**mrpl24 – Large ribosomal subunit protein bL28m in Neurospora crassa**

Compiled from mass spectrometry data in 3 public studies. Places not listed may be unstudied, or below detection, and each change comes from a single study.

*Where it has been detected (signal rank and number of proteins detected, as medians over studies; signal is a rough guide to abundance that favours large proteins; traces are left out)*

* cultured cells | no. 1300 of 3200 (2 studies, 720 to 1800)
* mycelium | no. 1400 of 3600 (1 study)
* conidia | no. 1800 of 3600 (1 study)